## Acidic metabolites in human HOG oligodendroglioma cells carrying an empty vector (HILIC negative mode)

HOG human oligodendroglioma cells carrying an empty expression vector were treated with DMSO for 24 hours. They were extracted in cold methanol and analysed by HILIC mass spectrometry in negative ion mode, which favours organic acids, sugar phosphates, nucleotides and fatty acids.

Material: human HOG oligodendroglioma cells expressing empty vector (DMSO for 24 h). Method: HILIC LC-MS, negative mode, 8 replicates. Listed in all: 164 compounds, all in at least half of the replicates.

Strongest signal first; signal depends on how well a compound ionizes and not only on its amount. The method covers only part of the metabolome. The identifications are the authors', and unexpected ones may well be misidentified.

rank	metabolite	detected in
1	3-Methyl-2-oxovaleric acid	8/8
2	Lactic acid	8/8
3	N-Acetylaspartic acid	8/8
4	FA 16:0	8/8
5	Pyroglutamic acid	8/8
6	Citric acid or Isocitric acid	8/8
7	FA 18:0	8/8
8	Malic acid	8/8
9	Valine	8/8
10	2-Oxoglutaric acid	8/8
11	UDP-N-acetylglucosamine	8/8
12	N-Acetylserine	8/8
13	Threonic acid	8/8
14	Fructose 1,6-bisphosphate	8/8
15	2-Hydroxyglutaric acid	8/8
16	FA 18:1	8/8
17	Phosphodimethylethanolamine	8/8
18	N-Acetylmethionine	8/8
19	Gluconic acid	8/8
20	3-Hydroxy-3-methylglutaric acid	8/8
21	UDP-glucose	8/8
22	Itaconic acid	8/8
23	Fumaric acid	8/8
24	Aspartic acid	8/8
25	trans-Aconitic acid	8/8
26	FA 14:0	8/8
27	PS 40:6	8/8
28	myo-Inositol	8/8
29	Succinic acid	8/8
30	PS 40:5	8/8
31	Hexitol	8/8
32	N-Acetylalanine	8/8
33	Pyruvic acid	8/8
34	Cyclic ADP-ribose	8/8
35	FA 8:0	8/8
36	Fructose 6-phosphate	8/8
37	Glycerophosphoinositol	8/8
38	FA 12:0	8/8
39	FA 16:1	8/8
40	Decanoic acid	8/8
41	N-Formylmethionine	8/8
42	ADP	8/8
43	Acetylacrylic acid	8/8
44	Hydroxyphenyllactic acid	8/8
45	PS 36:1	8/8
46	N-Undecanoylglycine	8/8
47	FA 18:1;O	8/8
48	Xanthine	8/8
49	Glycerophosphoethanolamine	8/8
50	FA 6:0;O	8/8
51	Psicose	8/8
52	PS 34:2	8/8
53	3-(2-Hydroxyphenyl)propanoic acid	8/8
54	Glu-Asp	8/8
55	UTP	8/8
56	Hippuric acid	8/8
57	Lumichrome	8/8
58	Glucose 6-phosphate	8/8
59	PS 38:5	8/8
60	PS 40:7	8/8
61	N-Acetylcysteine	8/8
62	FA 20:0	8/8
63	Glyceraldehyde 3-phosphate	8/8
64	Sedoheptulose 7-phosphate	8/8
65	Uric acid	8/8
66	Glycerol 3-phosphate	8/8
67	PS 38:3	8/8
68	2-Hydroxybutyric acid	8/8
69	Ureidosuccinic acid	8/8
70	Glucose	8/8
71	Saccharopine	8/8
72	Thioproline	8/8
73	Ribitol	8/8
74	Acetoin	8/8
75	UDP	8/8
76	Allantoin	8/8
77	PI 32:0	8/8
78	Pentose 5-phosphate	8/8
79	Dihydroxyacetone phosphate	8/8
80	dGDP	8/8
81	2-Phosphoglyceric acid or 3-Phosphoglyceric acid	8/8
82	PS 38:6	8/8
83	Deoxyribose	8/8
84	Uracil	8/8
85	Glutaric acid	8/8
86	FA 10:0;O	8/8
87	Malonic acid	8/8
88	4-Pyridoxic acid	8/8
89	UMP	8/8
90	FA 20:2	8/8
91	3-Hydroxybutyric acid	8/8
92	GTP	8/8
93	N-Acetylleucine	8/8
94	PS 36:4	8/8
95	Phenylpyruvic acid	8/8
96	N-Acetylphenylalanine	8/8
97	4-Hydroxyphenylpyruvic acid	8/8
98	6-Phosphogluconic acid	8/8
99	GDP	8/8
100	Glu-Glu	8/8
101	Ethylmalonic acid	8/8
102	Cysteinesulfinic acid	8/8
103	GDP-mannose	8/8
104	N-Acetylasparagine	8/8
105	Azelaic acid	8/8
106	dIDP	8/8
107	FA 8:0;O	8/8
108	Sulfolactic acid	8/8
109	Leucyl-Valine	8/8
110	Erythritol	8/8
111	dCMP or dUMP	8/8
112	N-Acetylhexosamine phosphate	8/8
113	Deoxypentose phosphate	8/8
114	Suberic acid	8/8
115	Glucosamine 6-phosphate	8/8
116	IMP	8/8
117	2-Mannosyl-3-phosphoglycerate	8/8
118	Indoleacetaldehyde	8/8
119	FA 7:0;O	8/8
120	Oxalic acid	8/8
121	Adipic acid	8/8
122	Mevalonic acid	8/8
123	Phosphoenolpyruvic acid	8/8
124	Gluconolactone	8/8
125	Methylglutaric acid	8/8
126	Pentose	8/8
127	3-Dehydroshikimic acid	8/8
128	Riboflavin	8/8
129	Ophthalmic acid	8/8
130	N-Acetylornithine	8/8
131	NADH	8/8
132	2-Oxoadipic acid	8/8
133	N-Acetylglycine	8/8
134	GMP	8/8
135	Orotic acid	8/8
136	Ala-Leu	8/8
137	2-Hydroxy-4-(methylthio)butanoic acid	8/8
138	2-Hydroxyphenylacetic acid	8/8
139	Dihydroorotic acid	8/8
140	Indoxyl sulfate	8/8
141	Gly-Leu	8/8
142	dTTP	8/8
143	dTDP-glucose	8/8
144	N-Acetylhexosamine sulfate	8/8
145	Uridine	8/8
146	dCTP	8/8
147	Pimelic acid	8/8
148	Indole-3-acetic acid	7/8
149	Glucuronolactone	8/8
150	Thymine	8/8
151	TMP	8/8
152	3-Methyl-2-oxindole	8/8
153	ADP-ribose	7/8
154	Galactaric acid	8/8
155	dCDP	8/8
156	Xanthosine	7/8
157	N-Acetyltryptophan	8/8
158	Quinolinic acid	8/8
159	CDP-ethanolamine	8/8
160	dUDP	8/8
161	Deoxyinosine	8/8
162	Xanthosine monophosphate	8/8
163	Nicotinamide hypoxanthine dinucleotide	8/8
164	dATP	7/8

3-Methyl-2-oxovalerate, oxohexanoic acid and lactate lead the list, each at about a fifth of the total signal, followed by N-acetylaspartate, pyroglutamate, citrate or isocitrate, and malate. These reflect glycolysis, the TCA cycle and amino-acid breakdown. 2-Hydroxyglutarate is present at a low level, as expected for cells with wild-type IDH.